## queC – 7-cyano-7-deazaguanine synthase in Bacteroides thetaiotaomicron

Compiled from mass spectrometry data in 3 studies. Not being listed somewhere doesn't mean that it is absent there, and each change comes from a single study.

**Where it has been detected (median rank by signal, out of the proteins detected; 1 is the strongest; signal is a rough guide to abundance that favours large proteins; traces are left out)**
- cultured cells (Bacteroides thetaiotaomicron with Agathobacter rectalis)	rank 850 of 2000 (1 study)
- cultured cells	rank 1600 of 2200 (1 study)

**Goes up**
- Bacteroides thetaiotaomicron VPI-5482 cultures in minimal medium; soy protein vs glucose as sole carbon source: quantified only in Soy protein (n=3)
- Bacteroides thetaiotaomicron grown anaerobically in mGAM medium; co-culture with Agathobacter rectalis vs mono-culture: 2.9× (n=4)